Title: Gallus gallus AP-2 complex subunit sigma (CLAPS2)

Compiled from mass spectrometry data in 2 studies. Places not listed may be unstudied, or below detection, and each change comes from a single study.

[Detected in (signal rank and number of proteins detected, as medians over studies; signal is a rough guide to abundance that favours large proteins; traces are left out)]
- chondrogenic micromass culture | no. 440 of 5900 (1 study)

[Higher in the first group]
- chondrogenic micromass cultures from chicken embryonic limb bud chondroprogenitor cells; day 15 vs day 1 of chondrogenic culture: 1.6× (n=3)
- chondrogenic micromass cultures from chicken embryonic limb bud chondroprogenitor cells; day 6 vs day 1 of chondrogenic culture: 1.6× (n=3)

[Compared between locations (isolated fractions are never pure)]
- Gallus gallus embryo cells; migrasomes (collagen) vs cell body: 1.4× higher (n=3)